Saccharomyces cerevisiae BAS1 (Myb-like DNA-binding protein BAS1)

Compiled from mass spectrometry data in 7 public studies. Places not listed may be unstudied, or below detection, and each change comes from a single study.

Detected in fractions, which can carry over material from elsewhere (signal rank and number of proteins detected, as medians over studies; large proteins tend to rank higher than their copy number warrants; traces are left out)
cultured cells, chromatin: rank 410 of 4600 (1 study)

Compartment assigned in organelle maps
nucleus: yeast cells

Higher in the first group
2 h recovery vs YPE growth, wild type [Saccharomyces cerevisiae cells]: 1.8-fold (n=3)

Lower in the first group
Zeocin vs untreated, in wild-type cells [chromatin fraction of alpha-factor G1-arrested Saccharomyces cerevisiae cells]: 1.5-fold (n=3)
desiccated and rehydrated soluble fraction vs total lysate [clarified lysate of Saccharomyces cerevisiae BY4742 cells from log-phase culture]: 1.5-fold (n=3)

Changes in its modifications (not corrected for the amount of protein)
S268 phosphorylation (P22035): nitrogen starvation vs exponential growth, wild type [Saccharomyces cerevisiae wild-type cells grown in synthetic dextrose complete medium]: 2.2-fold lower (n=6)
S317 phosphorylation (P22035): rapamycin for 1 h vs untreated, in npr1 deletion cells [Saccharomyces cerevisiae cells grown in synthetic dextrose complete medium]: 4.3-fold higher (n=3)
S317 phosphorylation (P22035): nitrogen starvation vs exponential growth, wild type [Saccharomyces cerevisiae wild-type cells grown in synthetic dextrose complete medium]: 3.4-fold higher (n=6)
S388 phosphorylation (P22035): rapamycin for 1 h vs untreated, in npr1 deletion cells [Saccharomyces cerevisiae cells grown in synthetic dextrose complete medium]: 2.5-fold lower (n=3)
S394 phosphorylation (P22035): nitrogen starvation vs exponential growth, wild type [Saccharomyces cerevisiae wild-type cells grown in synthetic dextrose complete medium]: 1.9-fold higher (n=6)
S549 phosphorylation (P22035): nitrogen starvation vs exponential growth, wild type [Saccharomyces cerevisiae wild-type cells grown in synthetic dextrose complete medium]: 1.5-fold higher (n=6)
S656 phosphorylation (P22035): rapamycin for 1 h vs untreated, in npr1 deletion cells [Saccharomyces cerevisiae cells grown in synthetic dextrose complete medium]: 1.6-fold lower (n=3)
S662 phosphorylation (P22035): nitrogen starvation vs exponential growth, wild type [Saccharomyces cerevisiae wild-type cells grown in synthetic dextrose complete medium]: 1.9-fold higher (n=6)
S665 phosphorylation (P22035): nitrogen starvation vs exponential growth, wild type [Saccharomyces cerevisiae wild-type cells grown in synthetic dextrose complete medium]: 2.4-fold higher (n=6)
S685 phosphorylation (P22035): nitrogen starvation vs exponential growth, wild type [Saccharomyces cerevisiae wild-type cells grown in synthetic dextrose complete medium]: 1.8-fold higher (n=6)
S700 phosphorylation (P22035): rapamycin for 1 h vs untreated, in npr1 deletion cells [Saccharomyces cerevisiae cells grown in synthetic dextrose complete medium]: 1.8-fold lower (n=3)